**Visinin-like protein 1 (VSNL1) in Homo sapiens [P62760] (entries 1 to 180 of 361)**

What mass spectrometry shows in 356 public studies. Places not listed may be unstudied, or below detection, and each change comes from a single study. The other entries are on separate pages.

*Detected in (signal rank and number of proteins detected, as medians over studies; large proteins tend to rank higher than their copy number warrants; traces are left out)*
* sensorimotor cortex; #59 of 3200 (1 study)
* middle temporal gyrus; #63 of 3200 (1 study)
* dorsolateral prefrontal cortex; #72 of 2800 (1 study)
* frontal cortex; #100 of 3500 (6 studies, 59 to 220)
* cerebral cortex; #140 of 5500 (5 studies, 60 to 380)
* white matter; #90 of 2000 (6 studies, 65 to 200)
* amygdala; #87 of 1700 (1 study)
* occipital cortex; #150 of 3800 (1 study)
* motor cortex; #140 of 3000 (1 study)
* temporal cortex; #190 of 4800 (2 studies, 180 to 200)
* parietal cortex; #180 of 3700 (1 study)
* temporal lobe; #180 of 3800 (1 study)
* prefrontal cortex; #120 of 1600 (3 studies, 110 to 310)
* cerebellum; #210 of 3700 (5 studies, 160 to 440)
* brain; #220 of 4300 (6 studies, 110 to 680)
* premotor cortex; #220 of 3700 (1 study)
* hippocampus; #240 of 4100 (3 studies, 210 to 360)
* cerebellar cortex; #160 of 1500 (1 study)
* meninges; #250 of 2400 (1 study)
* substantia nigra; #300 of 3200 (4 studies, 140 to 790)
* iPSC-derived midbrain progenitor cells; #440 of 6700 (1 study)
* iPSC-derived dopaminergic neurons; #540 of 8800 (1 study)
* Huh-7 Lunet cells; #360 of 2700 (1 study)
* brainstem; #440 of 4000 (1 study)
* Purkinje cells; #410 of 3400 (1 study)
* glioblastoma; #700 of 6400 (3 studies, 220 to 2300)
* dentate gyrus; #650 of 4900 (1 study)
* buccal epithelial cells; #200 of 440 (1 study)
* iPSC-derived cardiomyocyte differentiation culture; #640 of 4400 (1 study)
* medulla oblongata; #630 of 2900 (1 study)
* HepG2 cells; #980 of 6700 (17 studies, middle half 670 to 1300)
* Huh7 cells; #1100 of 7400 (9 studies, middle half 850 to 1400)
* head and neck squamous cell carcinoma tumor; #1200 of 9200 (1 study)
* trigeminal ganglion; #610 of 2300 (1 study)
* skin organoid epidermis; #1100 of 7100 (1 study)
* ChiPS4 cells; #800 of 3900 (1 study)
* right atrial appendage; #820 of 3900 (1 study)
* retina; #880 of 4100 (2 studies, 860 to 910)
* olfactory bulb; #770 of 3000 (2 studies, 450 to 1100)
* HCT-15 cells; #1100 of 5900 (2 studies, 1100 to 1200)
* SW480 cells; #1300 of 7400 (6 studies, 650 to 2300)
* NT2 cells; #1200 of 6100 (2 studies, 1100 to 1200)
* high-grade glioma; #880 of 3500 (2 studies, 390 to 1400)
* Huh7 cells (Homo sapiens with MERS coronavirus); #1300 of 6900 (1 study)
* esophageal epithelium; #770 of 2500 (1 study)
* MAST109 cells; #1400 of 8700 (1 study)
* SW48 cells; #920 of 3400 (1 study)
* induced pluripotent stem cells; #1300 of 7200 (19 studies, middle half 1200 to 1800)
* 2102Ep cells; #920 of 3200 (1 study)
* cortical organoids; #1100 of 4900 (3 studies, 890 to 1800)
* HepAD38 cells; #1100 of 4400 (1 study)
* HaCaT cells; #1100 of 3900 (7 studies, 760 to 1600)
* iPSC-derived midbrain dopaminergic neurons; #1400 of 6800 (2 studies, 760 to 2000)
* colon cancer cells; #1300 of 6100 (1 study)
* embryonic stem cells; #1500 of 7200 (5 studies, 600 to 3400)
* organotypic epidermis; #1400 of 6700 (1 study)
* Huh7 cells (Homo sapiens with SARS coronavirus); #1400 of 6500 (1 study)
* glioblastoma tumor; #980 of 3100 (1 study)
* trophectoderm-like cells; #1600 of 8600 (1 study)
* stem cell-derived cerebral organoids; #1400 of 5600 (1 study)
* glioblastoma primary cells; #1000 of 3200 (1 study)
* esophagus; #1200 of 4600 (4 studies, 450 to 3900)
* differentiated neurons; #1000 of 3200 (1 study)
* skin; #1100 of 3700 (5 studies, 580 to 2300)
* SW620 cells; #1300 of 5000 (6 studies, 940 to 2200)
* Huh1 cells; #1500 of 5900 (2 studies)
* stem cell-derived cardiomyocyte aggregates; #1200 of 4000 (1 study)
* gingiva; #760 of 1400 (1 study)
* N/TERT-1 keratinocytes; #1700 of 6900 (1 study)
* colon organoids; #1400 of 4800 (2 studies, 760 to 2100)
* LS180 cells; #2200 of 11000 (1 study)
* Huh7 cells (Homo sapiens with Dengue virus); #920 of 1800 (1 study)
* cerebral organoids; #1700 of 6500 (6 studies, 730 to 4400)
* Mast97 cells; #2000 of 8700 (1 study)
* pluripotent stem cells; #1600 of 5600 (1 study)
* stratum corneum; #1300 of 3500 (1 study)
* HaCaT cells (Homo sapiens with Human alphaherpesvirus 1); #1700 of 5800 (1 study)
* C3A cells; #1300 of 3400 (1 study)
* GP2d cells; #1800 of 6200 (1 study)
* colorectal tumor; #2100 of 8000 (2 studies, 500 to 3700)
* KM12 cells; #1900 of 6700 (1 study)
* NT2-D1 cells; #1700 of 4800 (1 study)
* Huh7 cells (Homo sapiens with Severe acute respiratory syndrome coronavirus 2); #2100 of 7600 (1 study)
* entorhinal cortex; #1700 of 4800 (1 study)
* skin tumor; #2000 of 6500 (1 study)
* epidermis of skin equivalent; #1500 of 3700 (1 study)
* VL-17A cells; #2000 of 6100 (1 study)
* blastocyst; #2000 of 5800 (1 study)
* iPS cells; #1500 of 3400 (5 studies, 1100 to 2200)
* iPSC-derived cortical neurons; #1800 of 4600 (1 study)
* colorectal cancer organoids; #2100 of 6300 (2 studies, 1700 to 2400)
* epidermis; #1100 of 1900 (1 study)
* oral squamous cell carcinoma; #1800 of 4600 (1 study)
* adrenal gland; #2200 of 6900 (2 studies, 1000 to 3400)
* U251 cells; #2000 of 5400 (1 study)
* craniopharyngioma; #1600 of 3600 (1 study)
* Huh7 cells (Homo sapiens with Poliovirus); #1100 of 1800 (1 study)
* Hep3B2.1-7 cells; #2200 of 6600 (1 study)
* induced neurons; #2300 of 6700 (4 studies, 1500 to 3700)
* SK-N-BE(2) cells; #1700 of 3800 (1 study)
* myocardium; #2200 of 6000 (1 study)
* DLD-1 cells; #2300 of 6600 (5 studies, 750 to 4600)
* LPS141 cells; #2300 of 6600 (1 study)
* iPSC-derived neurons; #2300 of 6600 (3 studies, 570 to 3100)
* A431 cells; #1900 of 4400 (1 study)
* left atrium; #2100 of 5300 (1 study)
* bronchial epithelial cells; #2100 of 5500 (1 study)
* Huh7 cells (Homo sapiens with Zika virus); #1200 of 1800 (1 study)
* MCF10A cells; #2500 of 6800 (4 studies, 1300 to 4300)
* breast; #2600 of 7300 (1 study)
* right atrium; #2200 of 5200 (2 studies, 2100 to 2300)
* MDA-MB-468 cells; #2900 of 8800 (2 studies, 2600 to 3100)
* hepatocytes; #1900 of 3800 (6 studies, 1100 to 3500)
* 1321N1 cells; #3300 of 11000 (1 study)
* neurons; #2400 of 5800 (1 study)
* bronchial epithelial cells (Homo sapiens with Severe acute respiratory syndrome-related coronavirus); #2300 of 5400 (1 study)
* keratinocytes; #2200 of 4600 (2 studies, 2000 to 2400)
* liver; #2300 of 4900 (11 studies, middle half 1900 to 2900)
* bronchial epithelial cells (Homo sapiens with Severe acute respiratory syndrome coronavirus 2); #2400 of 5400 (1 study)
* SNU-C5 cells (Homo sapiens with Escherichia coli); #3200 of 9100 (1 study)
* paraganglioma; #2000 of 3500 (1 study)
* proximal tubular epithelial cells; #2700 of 6400 (1 study)
* HCT116 cells; #2800 of 6700 (17 studies, middle half 1900 to 3600)
* SNU-C5 cells; #3100 of 8000 (1 study)
* KCNR cells; #3300 of 8700 (1 study)
* LGG275 astrocytoma cells; #2600 of 5300 (1 study)
* bile duct; #2500 of 4600 (1 study)
* heart; #2400 of 4200 (3 studies, 650 to 3100)
* neuroepithelial stem cells; #2100 of 3200 (1 study)
* naive pluripotent stem cells; #2400 of 4300 (1 study)
* iPSC-derived neuronal cells; #3300 of 7600 (1 study)
* ABC-1 cells; #2200 of 3300 (1 study)
* telencephalic organoids; #2900 of 5900 (1 study)
* Hs 578T cells; #2900 of 5800 (1 study)
* endometrium; #2400 of 4000 (1 study)
* AGS cells; #2800 of 5300 (3 studies, 2200 to 3600)
* hepatocyte spheroids; #2400 of 3700 (1 study)
* SW480 and SW620 cells; #2400 of 3700 (1 study)
* SQ20B cells; #2300 of 3200 (1 study)
* A2780 cells; #2800 of 4900 (1 study)
* K029A cells; #3200 of 6300 (1 study)
* cultured breast cell line; #3400 of 6900 (1 study)
* lentoid bodies; #3800 of 8700 (1 study)
* SaOS-2 cells; #3000 of 5400 (2 studies, 1800 to 4200)
* iPSC-derived neural cells; #3800 of 8300 (1 study)
* KM12SM cells; #3400 of 6700 (1 study)
* left ventricle; #3000 of 5000 (5 studies, 1800 to 3400)
* primary hepatocytes; #3100 of 5400 (2 studies, 2500 to 3800)
* lung tumor; #3500 of 6800 (2 studies, 3100 to 4000)
* lung; #4000 of 8800 (3 studies, 3400 to 4100)
* SUM159PT cells; #3500 of 6400 (1 study)
* double-positive cells; #3300 of 5800 (1 study)
* transplanted colon organoids; #3000 of 4700 (1 study)
* SNU-423 cells; #3500 of 6600 (1 study)
* KM12C cells; #3600 of 6800 (1 study)
* heart left ventricle; #3200 of 5500 (3 studies, 1800 to 3500)
* gastric cancer cell lines; #3800 of 7500 (1 study)
* intestinal epithelial cell monolayers; #3300 of 5500 (1 study)
* liver metastasis; #3800 of 7000 (1 study)
* SW1463 cells; #4200 of 8600 (1 study)
* enteroids; #3600 of 6300 (1 study)
* foreskin fibroblasts; #4300 of 9000 (1 study)
* iPSC-derived cardiac cells; #3800 of 6800 (1 study)
* A375 cells; #3900 of 7100 (4 studies, 2400 to 3900)
* interventricular septum; #3400 of 5400 (1 study)
* Caco-2 cells (Homo sapiens with Severe acute respiratory syndrome coronavirus 2); #3400 of 5200 (1 study)
* perirhinal cortex; #3300 of 4900 (1 study)
* LS1034 cells; #4100 of 7900 (1 study)
* MDA-MB-231 cells; #4000 of 7200 (2 studies, 1600 to 6400)
* SH-SY5Y cells; #4200 of 8100 (8 studies, middle half 3200 to 4800)
* germinal vesicle oocytes; #3700 of 6000 (1 study)
* cardiac organoids; #3400 of 5100 (2 studies, 2300 to 4500)
* 293T cells; #4200 of 7600 (1 study)
* 293T cells (Homo sapiens with Severe acute respiratory syndrome coronavirus 2); #4200 of 7600 (1 study)
* 2-cell embryo; #3800 of 6100 (1 study)
* medulloblastoma tumor; #4400 of 8300 (1 study)
* HAP1 cells; #4400 of 7900 (2 studies)
* pancreatic islets; #4200 of 6900 (1 study)
* medulloblastoma; #4600 of 7700 (2 studies, 4400 to 4800)
* urothelial cells; #4700 of 7500 (1 study)